Title: SPTBN5 Spectrin beta chain, non-erythrocytic 5, Homo sapiens

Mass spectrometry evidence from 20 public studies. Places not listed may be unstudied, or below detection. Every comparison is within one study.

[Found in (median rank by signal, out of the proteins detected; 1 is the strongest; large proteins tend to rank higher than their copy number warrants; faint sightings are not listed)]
• thyroid — rank 100 of 1900 (1 study)
• vertebra bone marrow — rank 320 of 5400 (1 study)
• pelvis bone marrow — rank 360 of 5500 (1 study)
• skull bone marrow — rank 670 of 4300 (1 study)
• blood serum — rank 430 of 1300 (1 study)
• vertebra — rank 980 of 5700 (1 study)
• Hs 766T cells — rank 770 of 2700 (1 study)
• lymph node — rank 690 of 2000 (1 study)
• skull — rank 1200 of 5100 (1 study)
• pelvis — rank 1300 of 5400 (1 study)
• RKO cells — rank 3400 of 7300 (1 study)
• CD4+CCR6- T cells — rank 3100 of 5000 (1 study)
• A673 cells — rank 3700 of 5900 (2 studies, 3000 to 4300)
• SH-SY5Y cells — rank 3900 of 6500 (2 studies, 1800 to 6000)
• NCI-H292 cells — rank 3800 of 6000 (1 study)
• T-REx-293 cells — rank 6200 of 8900 (1 study)

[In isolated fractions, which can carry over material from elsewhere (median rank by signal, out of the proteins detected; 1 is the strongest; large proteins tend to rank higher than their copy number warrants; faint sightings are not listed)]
• blood serum, depleted of abundant proteins — rank 270 of 980 (2 studies, 250 to 300)
• blood plasma, depleted of abundant proteins — rank 450 of 1900 (2 studies, 400 to 500)
• T47D cells, mitochondria — rank 530 of 2100 (1 study)
• liver, microsomes — rank 1100 of 3800 (1 study)

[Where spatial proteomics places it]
• nucleoplasm (UniProt gives cytoplasm and cytoskeleton) — HEK293 cells

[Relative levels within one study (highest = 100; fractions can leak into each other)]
• T47D cells mitochondria 100, MDA-MB-231 cells mitochondria 30, MCF-12F cells mitochondria 25

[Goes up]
• tamoxifen-resistant (TAMR) cells with 4-hydroxytamoxifen vs parental cells in normal medium, in human MCF7 breast cancer cells: 4.5× (n=3)

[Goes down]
• doxycycline-induced EWSR1-FLI1 knockdown vs untreated, in human MHH-ES-1 Ewing sarcoma cells with doxycycline-inducible EWSR1-FLI1 shRNA: 2.2× (n=3)